Bacteroides thetaiotaomicron BT_0747, Putative phosphatidylinositol-4-phosphate 5-kinase [Q8A9R8]

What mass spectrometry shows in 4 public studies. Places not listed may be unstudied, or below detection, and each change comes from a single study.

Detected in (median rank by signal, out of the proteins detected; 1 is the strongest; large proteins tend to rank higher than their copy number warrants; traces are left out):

cultured cells (Bacteroides thetaiotaomicron with Agathobacter rectalis) [no. 860 of 2000 (1 study)]
cultured cells [no. 950 of 1900 (4 studies, 850 to 1100)]

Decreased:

ppGpp0 in rokA deletion vs rokA deletion alone — whole cells of Bacteroides thetaiotaomicron VPI-5482 — 1.5× (n=5)